## RUFY1 – RUN and FYVE domain containing 1, Chlorocebus sabaeus [A0A0D9R7X4]

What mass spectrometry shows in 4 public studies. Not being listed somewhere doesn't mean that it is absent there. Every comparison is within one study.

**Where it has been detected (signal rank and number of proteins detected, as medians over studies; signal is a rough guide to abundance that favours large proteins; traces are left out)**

• Vero E6 cells  rank 950 of 5100 (2 studies, 870 to 1000)
• Vero E6 cells (Chlorocebus sabaeus with Severe acute respiratory syndrome coronavirus 2)  rank 1200 of 4400 (3 studies, 770 to 2000)
• COS-7 cells  rank 3500 of 7900 (1 study)